Protein content of human Jurkat T-cell leukemia cells by SWATH DIA (1 to 328 of 1973)

Jurkat is a human T-cell acute lymphoblastic leukemia line that is widely used as a stand-in for human T cells, here as a model for engineered T-cell therapies. Cultured cells were washed, lysed and digested on S-Trap columns. The peptides were measured by label-free data-independent acquisition (SWATH) on a Q-TOF instrument.

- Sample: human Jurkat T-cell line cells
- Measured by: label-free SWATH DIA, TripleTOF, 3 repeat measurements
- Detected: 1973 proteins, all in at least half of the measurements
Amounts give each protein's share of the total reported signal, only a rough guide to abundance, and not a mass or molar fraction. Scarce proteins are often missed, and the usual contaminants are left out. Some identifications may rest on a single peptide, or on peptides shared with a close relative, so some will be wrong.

Histone H4 (H4C1): 3.8%; Glyceraldehyde-3-phosphate dehydrogenase (GAPDH): 2.3%; Histone H1.5 (H1-5): 2%; Pyruvate kinase PKM (PKM): 1.9%; Elongation factor 1-alpha 1 (EEF1A1): 1.5%; Plastin-2 (LCP1): 1.4%; Rho GDP-dissociation inhibitor 2 (ARHGDIB): 1.2%; Ubiquitin-ribosomal protein eS31 fusion protein (RPS27A): 1.2%; Histone H2B type 1-N (H2BC15): 1.2%; Heterogeneous nuclear ribonucleoproteins A2/B1 (HNRNPA2B1): 0.95%; L-lactate dehydrogenase B chain (LDHB): 0.94%; Nucleolin (NCL): 0.94%; Peptidyl-prolyl cis-trans isomerase A (PPIA): 0.94%; 60 kDa heat shock protein, mitochondrial (HSPD1): 0.89%; Proteasome activator complex subunit 1 (PSME1): 0.87%; Coronin-1A (CORO1A): 0.86%; Moesin (MSN): 0.84%; Peroxiredoxin-1 (PRDX1): 0.83%; Phosphoglycerate kinase 1 (PGK1): 0.72%; Myosin-9 (MYH9): 0.64%.
Large ribosomal subunit protein uL2 (RPL8): 0.63%; Malate dehydrogenase, mitochondrial (MDH2): 0.61%; Heat shock cognate 71 kDa protein (HSPA8): 0.59%; Large ribosomal subunit protein eL6 (RPL6): 0.54%; Cofilin-1 (CFL1): 0.54%; Large ribosomal subunit protein uL23 (RPL23A): 0.54%; High mobility group protein B2 (HMGB2): 0.52%; Glutathione S-transferase P (GSTP1): 0.52%; Fatty acid-binding protein 5 (FABP5): 0.51%; Adenosine deaminase (ADA): 0.49%; Phosphoglycerate mutase 1 (PGAM1): 0.48%; Heterogeneous nuclear ribonucleoprotein M (HNRNPM): 0.47%; Heat shock protein HSP 90-alpha (HSP90AA1): 0.46%; Endoplasmic reticulum chaperone BiP (HSPA5): 0.45%; 10 kDa heat shock protein, mitochondrial (HSPE1): 0.45%; 14-3-3 protein theta (YWHAQ): 0.45%; Small ribosomal subunit protein uS17 (RPS11): 0.44%; Small ribosomal subunit protein uS11 (RPS14): 0.43%; 14-3-3 protein epsilon (YWHAE): 0.42%; Large ribosomal subunit protein uL1 (RPL10A): 0.42%.
Serine/arginine-rich splicing factor 1 (SRSF1): 0.42%; Large ribosomal subunit protein uL22 (RPL17): 0.41%; Stress-induced-phosphoprotein 1 (STIP1): 0.41%; Eukaryotic translation initiation factor 5A-1 (EIF5A): 0.4%; Large ribosomal subunit protein uL14 (RPL23): 0.38%; Isocitrate dehydrogenase [NADP], mitochondrial (IDH2): 0.38%; Small ribosomal subunit protein eS25 (RPS25): 0.37%; Parkinson disease protein 7 (PARK7): 0.36%; Small ribosomal subunit protein eS1 (RPS3A): 0.36%; Heterogeneous nuclear ribonucleoproteins C1/C2 (HNRNPC): 0.35%; T-complex protein 1 subunit beta (CCT2): 0.35%; Fructose-bisphosphate aldolase A (ALDOA): 0.35%; Phosphatidylethanolamine-binding protein 1 (PEBP1): 0.34%; Proliferating cell nuclear antigen (PCNA): 0.33%; Heterogeneous nuclear ribonucleoprotein A1 (HNRNPA1): 0.32%; X-ray repair cross-complementing protein 6 (XRCC6): 0.32%; Stathmin (STMN1): 0.31%; Serine/arginine-rich splicing factor 3 (SRSF3): 0.31%; Hsc70-interacting protein (ST13): 0.3%; X-ray repair cross-complementing protein 5 (XRCC5): 0.29%.
Tubulin-specific chaperone A (TBCA): 0.29%; Triosephosphate isomerase (TPI1): 0.28%; Large ribosomal subunit protein uL6 (RPL9): 0.28%; 3-ketoacyl-CoA thiolase, mitochondrial (ACAA2): 0.27%; Small ribosomal subunit protein uS10 (RPS20): 0.26%; Nucleophosmin (NPM1): 0.26%; Dolichyl-diphosphooligosaccharide--protein glycosyltransferase subunit 1 (RPN1): 0.26%; Septin-9 (SEPTIN9): 0.26%; RNA-binding protein Raly (RALY): 0.25%; KH domain-containing, RNA-binding, signal transduction-associated protein 1 (KHDRBS1): 0.25%; Annexin A6 (ANXA6): 0.25%; SUMO-conjugating enzyme UBC9 (UBE2I): 0.24%; 14-3-3 protein beta/alpha (YWHAB): 0.24%; Non-selective voltage-gated ion channel VDAC1 (VDAC1): 0.24%; Microtubule-associated protein RP/EB family member 1 (MAPRE1): 0.24%; Heterogeneous nuclear ribonucleoprotein D0 (HNRNPD): 0.23%; Macrophage-capping protein (CAPG): 0.23%; Elongation factor 2 (EEF2): 0.23%; Heat shock protein HSP 90-beta (HSP90AB1): 0.23%; Serine/arginine-rich splicing factor 7 (SRSF7): 0.22%.
Lamin-B1 (LMNB1): 0.22%; ATP synthase F(1) complex subunit alpha, mitochondrial (ATP5F1A): 0.22%; ATP synthase F(1) complex subunit beta, mitochondrial (ATP5F1B): 0.22%; Spectrin alpha chain, non-erythrocytic 1 (SPTAN1): 0.22%; Small ribosomal subunit protein eS10 (RPS10): 0.21%; T-complex protein 1 subunit alpha (TCP1): 0.21%; Large ribosomal subunit protein uL30 (RPL7): 0.21%; 14-3-3 protein zeta/delta (YWHAZ): 0.21%; Poly(rC)-binding protein 1 (PCBP1): 0.21%; GTP-binding nuclear protein Ran (RAN): 0.2%; High mobility group protein B1 (HMGB1): 0.2%; Large ribosomal subunit protein eL13 (RPL13): 0.2%; Chromobox protein homolog 3 (CBX3): 0.2%; Large ribosomal subunit protein uL10 (RPLP0): 0.2%; Small ribosomal subunit protein eS27 (RPS27): 0.2%; Large ribosomal subunit protein eL27 (RPL27): 0.2%; Large ribosomal subunit protein eL22 (RPL22): 0.2%; Small ribosomal subunit protein eS4, X isoform (RPS4X): 0.2%; D-3-phosphoglycerate dehydrogenase (PHGDH): 0.19%; Small ribosomal subunit protein eS28 (RPS28): 0.19%.
Large ribosomal subunit protein eL30 (RPL30): 0.19%; Acidic leucine-rich nuclear phosphoprotein 32 family member B (ANP32B): 0.19%; Spectrin beta chain, non-erythrocytic 1 (SPTBN1): 0.19%; Large ribosomal subunit protein uL13 (RPL13A): 0.19%; Ubiquitin-like FUBI-ribosomal protein eS30 fusion protein (FAU): 0.19%; Malate dehydrogenase, cytoplasmic (MDH1): 0.18%; Stress-70 protein, mitochondrial (HSPA9): 0.18%; Large ribosomal subunit protein uL5 (RPL11): 0.18%; Ras-related C3 botulinum toxin substrate 2 (RAC2): 0.18%; T-complex protein 1 subunit gamma (CCT3): 0.18%; Gamma-interferon-inducible protein 16 (IFI16): 0.18%; Small ribosomal subunit protein uS12 (RPS23): 0.18%; Large ribosomal subunit protein uL29 (RPL35): 0.18%; Myosin regulatory light chain 12A (MYL12A): 0.18%; Large ribosomal subunit protein eL36 (RPL36): 0.18%; Large ribosomal subunit protein eL28 (RPL28): 0.18%; Non-histone chromosomal protein HMG-17 (HMGN2): 0.17%; Glutathione S-transferase omega-1 (GSTO1): 0.17%; Large ribosomal subunit protein uL3 (RPL3): 0.17%; Large ribosomal subunit protein eL14 (RPL14): 0.17%.
Small ribosomal subunit protein eS21 (RPS21): 0.17%; RNA-binding protein 26 (RBM26): 0.17%; Protein disulfide-isomerase (P4HB): 0.17%; Actin-related protein 2/3 complex subunit 5 (ARPC5): 0.16%; Acetyl-CoA acetyltransferase, cytosolic (ACAT2): 0.16%; Nucleolar and coiled-body phosphoprotein 1 (NOLC1): 0.16%; Protein SET (SET): 0.16%; Large ribosomal subunit protein eL32 (RPL32): 0.16%; Small ribosomal subunit protein uS5 (RPS2): 0.16%; Deoxyuridine 5'-triphosphate nucleotidohydrolase, mitochondrial (DUT): 0.16%; Proteasome subunit alpha type-1 (PSMA1): 0.15%; Glucose-6-phosphate isomerase (GPI): 0.15%; RNA-binding protein FUS (FUS): 0.15%; Signal recognition particle 14 kDa protein (SRP14): 0.15%; Heterogeneous nuclear ribonucleoprotein L (HNRNPL): 0.15%; Polyglutamine-binding protein 1 (PQBP1): 0.15%; C-1-tetrahydrofolate synthase, cytoplasmic (MTHFD1): 0.15%; DNA topoisomerase 1 (TOP1): 0.15%; Small ribosomal subunit protein uS3 (RPS3): 0.15%; Large ribosomal subunit protein eL18 (RPL18): 0.14%.
Transcription intermediary factor 1-beta (TRIM28): 0.14%; T-complex protein 1 subunit epsilon (CCT5): 0.14%; T-cell surface glycoprotein CD3 epsilon chain (CD3E): 0.14%; Cyclin-dependent kinase 6 (CDK6): 0.14%; Transformer-2 protein homolog beta (TRA2B): 0.14%; Large ribosomal subunit protein eL31 (RPL31): 0.14%; Replication factor C subunit 4 (RFC4): 0.14%; Small nuclear ribonucleoprotein Sm D2 (SNRPD2): 0.14%; Small ribosomal subunit protein uS13 (RPS18): 0.14%; SERPINE1 mRNA-binding protein 1 (SERBP1): 0.13%; Poly(rC)-binding protein 2 (PCBP2): 0.13%; Probable ATP-dependent RNA helicase DDX17 (DDX17): 0.13%; DNA repair nuclease/redox regulator APEX1 (APEX1): 0.13%; Serine/arginine-rich splicing factor 2 (SRSF2): 0.13%; Thymosin beta-4 (TMSB4X): 0.13%; Gamma-enolase (ENO2): 0.13%; T-complex protein 1 subunit theta (CCT8): 0.13%; Hepatoma-derived growth factor (HDGF): 0.13%; Calreticulin (CALR): 0.13%; PEST proteolytic signal-containing nuclear protein (PCNP): 0.13%.
Transgelin-2 (TAGLN2): 0.13%; Actin-related protein 2/3 complex subunit 3 (ARPC3): 0.12%; 14-3-3 protein eta (YWHAH): 0.12%; Leucine-rich repeat-containing protein 59 (LRRC59): 0.12%; Large ribosomal subunit protein eL34 (RPL34): 0.12%; Serine/threonine-protein phosphatase 2A 65 kDa regulatory subunit A alpha isoform (PPP2R1A): 0.12%; Dihydropyrimidinase-related protein 2 (DPYSL2): 0.12%; Peptidyl-prolyl cis-trans isomerase FKBP1A (FKBP1A): 0.12%; Septin-6 (SEPTIN6): 0.12%; Sterol carrier protein 2 (SCP2): 0.12%; Serine/arginine-rich splicing factor 9 (SRSF9): 0.12%; Large ribosomal subunit protein uL18 (RPL5): 0.12%; Importin subunit beta-1 (KPNB1): 0.12%; Transketolase (TKT): 0.12%; Core histone macro-H2A.1 (MACROH2A1): 0.12%; Polypyrimidine tract-binding protein 1 (PTBP1): 0.12%; Activated RNA polymerase II transcriptional coactivator p15 (SUB1): 0.12%; Serine hydroxymethyltransferase, mitochondrial (SHMT2): 0.12%; Tropomyosin alpha-3 chain (TPM3): 0.12%; Histone H1.10 (H1-10): 0.12%.
Large ribosomal subunit protein uL4 (RPL4): 0.12%; Aldo-keto reductase family 1 member B1 (AKR1B1): 0.12%; Endoplasmin (HSP90B1): 0.11%; Eukaryotic translation initiation factor 4H (EIF4H): 0.11%; Heterogeneous nuclear ribonucleoprotein K (HNRNPK): 0.11%; Elongation factor 1-delta (EEF1D): 0.11%; Tubulin beta-4B chain (TUBB4B): 0.11%; Proteasome activator complex subunit 2 (PSME2): 0.11%; Synaptic vesicle membrane protein VAT-1 homolog (VAT1): 0.11%; Small ribosomal subunit protein eS7 (RPS7): 0.11%; Transcription factor BTF3 (BTF3): 0.11%; Protein RCC2 (RCC2): 0.11%; Phosphoserine aminotransferase (PSAT1): 0.11%; Small ribosomal subunit protein eS8 (RPS8): 0.11%; Nuclear pore membrane glycoprotein 210 (NUP210): 0.11%; Glyoxalase domain-containing protein 4 (GLOD4): 0.11%; Hematopoietic lineage cell-specific protein (HCLS1): 0.11%; RNA-binding protein 3 (RBM3): 0.1%; Serine/threonine-protein phosphatase PP1-alpha catalytic subunit (PPP1CA): 0.1%; Prostaglandin E synthase 3 (PTGES3): 0.1%.
Transforming protein RhoA (RHOA): 0.1%; Solute carrier family 25 member 3 (SLC25A3): 0.1%; Tumor protein D52 (TPD52): 0.1%; Flap endonuclease 1 (FEN1): 0.1%; Prothymosin alpha (PTMA): 0.1%; Heterogeneous nuclear ribonucleoprotein D-like (HNRNPDL): 0.099%; RNA transcription, translation and transport factor protein (RTRAF): 0.098%; Protein DEK (DEK): 0.098%; Far upstream element-binding protein 1 (FUBP1): 0.097%; Glucosidase 2 subunit beta (PRKCSH): 0.097%; Eukaryotic translation initiation factor 3 subunit J (EIF3J): 0.097%; Inosine-5'-monophosphate dehydrogenase 2 (IMPDH2): 0.097%; Peptidyl-prolyl cis-trans isomerase B (PPIB): 0.096%; Cell division control protein 42 homolog (CDC42): 0.096%; Septin-1 (SEPTIN1): 0.096%; Vimentin (VIM): 0.096%; Nuclear autoantigenic sperm protein (NASP): 0.095%; Eukaryotic initiation factor 4A-I (EIF4A1): 0.095%; Profilin-1 (PFN1): 0.095%; Formin-binding protein 1 (FNBP1): 0.095%.
Proliferation-associated protein 2G4 (PA2G4): 0.094%; Proteasome subunit alpha type-3 (PSMA3): 0.094%; THO complex subunit 4 (ALYREF): 0.094%; Drebrin (DBN1): 0.093%; Adenosylhomocysteinase (AHCY): 0.092%; E3 ubiquitin-protein ligase TRIM11 (TRIM11): 0.092%; ATP-dependent Clp protease proteolytic subunit, mitochondrial (CLPP): 0.091%; Peptidyl-prolyl cis-trans isomerase D (PPID): 0.091%; Nucleobindin-2 (NUCB2): 0.09%; Ribosomal protein eL42-like (RPL36AL): 0.089%; Large ribosomal subunit protein eL15 (RPL15): 0.087%; Succinate--CoA ligase [ADP/GDP-forming] subunit alpha, mitochondrial (SUCLG1): 0.086%; Lamin-B2 (LMNB2): 0.086%; Elongation factor 1-gamma (EEF1G): 0.086%; Glyceraldehyde-3-phosphate dehydrogenase, testis-specific (GAPDHS): 0.085%; Bifunctional methylenetetrahydrofolate dehydrogenase/cyclohydrolase, mitochondrial (MTHFD2): 0.084%; Proteasome subunit beta type-7 (PSMB7): 0.084%; Proteasome subunit alpha type-7 (PSMA7): 0.084%; PC4 and SFRS1-interacting protein (PSIP1): 0.083%; Aspartate aminotransferase, mitochondrial (GOT2): 0.083%.
Small ribosomal subunit protein eS19 (RPS19): 0.083%; 28 kDa heat- and acid-stable phosphoprotein (PDAP1): 0.082%; Extended synaptotagmin-2 (ESYT2): 0.082%; Cell cycle and apoptosis regulator protein 2 (CCAR2): 0.082%; Serine-threonine kinase receptor-associated protein (STRAP): 0.081%; Peptidyl-prolyl cis-trans isomerase NIMA-interacting 1 (PIN1): 0.08%; Filamin-B (FLNB): 0.079%; 26S proteasome regulatory subunit 6A (PSMC3): 0.079%; DNA topoisomerase 2-alpha (TOP2A): 0.078%; Eukaryotic translation initiation factor 1A, X-chromosomal (EIF1AX): 0.078%; Tropomyosin alpha-4 chain (TPM4): 0.078%; Septin-7 (SEPTIN7): 0.077%; Retinoblastoma-associated protein (RB1): 0.077%; Cytochrome c oxidase subunit 4 isoform 1, mitochondrial (COX4I1): 0.077%; Farnesyl pyrophosphate synthase (FDPS): 0.076%; Splicing factor 1 (SF1): 0.076%; Ena/VASP-like protein (EVL): 0.075%; Adenylyl cyclase-associated protein 1 (CAP1): 0.075%; Rho-related GTP-binding protein RhoG (RHOG): 0.074%; Nucleolar protein 56 (NOP56): 0.074%.
DNA replication licensing factor MCM3 (MCM3): 0.074%; Nuclear ubiquitous casein and cyclin-dependent kinase substrate 1 (NUCKS1): 0.074%; Enoyl-CoA hydratase, mitochondrial (ECHS1): 0.073%; ATP synthase peripheral stalk subunit OSCP, mitochondrial (ATP5PO): 0.073%; U1 small nuclear ribonucleoprotein 70 kDa (SNRNP70): 0.073%; Ubiquitin-like modifier-activating enzyme 1 (UBA1): 0.072%; Single-stranded DNA-binding protein, mitochondrial (SSBP1): 0.072%; Glutaredoxin-3 (GLRX3): 0.072%; SUMO-activating enzyme subunit 1 (SAE1): 0.071%; Inorganic pyrophosphatase (PPA1): 0.071%; Chromobox protein homolog 1 (CBX1): 0.071%; RNA-binding protein with serine-rich domain 1 (RNPS1): 0.071%; Calcyclin-binding protein (CACYBP): 0.071%; Clathrin heavy chain 1 (CLTC): 0.07%; Heterogeneous nuclear ribonucleoprotein U (HNRNPU): 0.07%; 116 kDa U5 small nuclear ribonucleoprotein component (EFTUD2): 0.07%; Na(+)/H(+) exchange regulatory cofactor NHE-RF1 (NHERF1): 0.069%; Succinyl-CoA:3-ketoacid coenzyme A transferase 1, mitochondrial (OXCT1): 0.069%; Peroxiredoxin-2 (PRDX2): 0.069%; Chloride intracellular channel protein 1 (CLIC1): 0.068%.
Interleukin enhancer-binding factor 3 (ILF3): 0.068%; Engulfment and cell motility protein 1 (ELMO1): 0.068%; T-complex protein 1 subunit zeta (CCT6A): 0.068%; Filamin-A (FLNA): 0.067%; NAD-dependent malic enzyme, mitochondrial (ME2): 0.067%; Large ribosomal subunit protein eL8 (RPL7A): 0.067%; Microtubule-associated protein 4 (MAP4): 0.066%; Proteasome subunit alpha type-2 (PSMA2): 0.066%; Transaldolase (TALDO1): 0.066%; Signal recognition particle receptor subunit beta (SRPRB): 0.066%; SAP domain-containing ribonucleoprotein (SARNP): 0.065%; Large ribosomal subunit protein uL15 (RPL27A): 0.065%; Activator of 90 kDa heat shock protein ATPase homolog 1 (AHSA1): 0.064%; Serine/arginine repetitive matrix protein 2 (SRRM2): 0.064%; Small ribosomal subunit protein uS2 (RPSA): 0.063%; Large ribosomal subunit protein eL33 (RPL35A): 0.063%; Unconventional myosin-Ig (MYO1G): 0.063%; Clathrin light chain B (CLTB): 0.062%; Eukaryotic translation initiation factor 2 subunit 3 (EIF2S3): 0.062%; 14-3-3 protein gamma (YWHAG): 0.062%.
Protein ERGIC-53 (LMAN1): 0.062%; Histone-binding protein RBBP4 (RBBP4): 0.062%; Ribonuclease H2 subunit B (RNASEH2B): 0.061%; 3-hydroxyacyl-CoA dehydrogenase type-2 (HSD17B10): 0.061%; ATP-dependent RNA helicase DDX3X (DDX3X): 0.061%; Thymidylate synthase (TYMS): 0.06%; Y-box-binding protein 3 (YBX3): 0.06%; Transcription elongation factor A protein 1 (TCEA1): 0.06%; Clathrin light chain A (CLTA): 0.06%; Peptidyl-prolyl cis-trans isomerase FKBP3 (FKBP3): 0.06%; Electron transfer flavoprotein subunit alpha, mitochondrial (ETFA): 0.06%; Beta-enolase (ENO3): 0.059%; Electron transfer flavoprotein subunit beta (ETFB): 0.058%; Alcohol dehydrogenase class-3 (ADH5): 0.058%; Tyrosine-protein kinase Lck (LCK): 0.058%; Endoplasmic reticulum resident protein 29 (ERP29): 0.058%; Dolichyl-diphosphooligosaccharide--protein glycosyltransferase 48 kDa subunit (DDOST): 0.057%; Glycine--tRNA ligase (GARS1): 0.057%; EF-hand domain-containing protein D2 (EFHD2): 0.057%; Proteasome subunit alpha type-6 (PSMA6): 0.057%.
Ribonuclease H2 subunit A (RNASEH2A): 0.057%; GTP-binding protein 4 (GTPBP4): 0.056%; Low molecular weight phosphotyrosine protein phosphatase (ACP1): 0.056%; Polyadenylate-binding protein 2 (PABPN1): 0.056%; Protein disulfide-isomerase A4 (PDIA4): 0.055%; Treacle protein (TCOF1): 0.055%; Large ribosomal subunit protein eL20 (RPL18A): 0.055%; Elongation factor Tu, mitochondrial (TUFM): 0.054%.

Alongside histones and glycolytic enzymes, the top includes leukocyte cytoskeletal regulators typical of lymphocytes, such as plastin-2 (LCP1), Rho GDP-dissociation inhibitor 2 (ARHGDIB) and coronin-1A. Adenosine deaminase ranks high, which fits its well-known abundance in T lymphoblasts.